# NDUFA6 – NADH:ubiquinone oxidoreductase subunit A6, Canis lupus [E2RT07]

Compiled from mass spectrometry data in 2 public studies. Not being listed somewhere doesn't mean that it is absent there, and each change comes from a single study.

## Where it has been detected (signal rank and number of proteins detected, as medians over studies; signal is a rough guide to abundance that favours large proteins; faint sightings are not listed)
- endothelial colony-forming cells — no. 1800 of 7200 (1 study)

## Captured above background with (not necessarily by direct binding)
- anti-GFP pull-downs from MDCK-C7 cells expressing tagged human claudins or GFP | claudin 10b pull-down vs GFP alone | 2.7x (n=4)
- anti-GFP pull-downs from MDCK-C7 cells expressing tagged human claudins or GFP | claudin 14 pull-down vs GFP alone | quantified only in Claudin 14 (n=4)
- anti-GFP pull-downs from MDCK-C7 cells expressing tagged human claudins or GFP | claudin 18.2 pull-down vs GFP alone | 2.2x (n=4)